## dnaI – Primosomal protein DnaI in Staphylococcus aureus

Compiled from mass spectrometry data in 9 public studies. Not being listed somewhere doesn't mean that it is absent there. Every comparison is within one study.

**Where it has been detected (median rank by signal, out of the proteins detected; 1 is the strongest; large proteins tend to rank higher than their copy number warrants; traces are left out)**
- cultured cells: rank 650 of 1400 (9 studies, middle half 640 to 710)

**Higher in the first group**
- secreted proteins from Staphylococcus aureus USA300 LAC cultures grown in TSB | 16 h vs 3 h of growth | 1.6-fold (n=4)
- Staphylococcus aureus JE2 (MRSA) cultures grown on agar | growth on bovine serum vs growth on BHI | 2.2-fold (n=5)
- Staphylococcus aureus JE2 (MRSA) cultures grown on agar | growth in milk vs growth on BHI | 1.6-fold (n=5)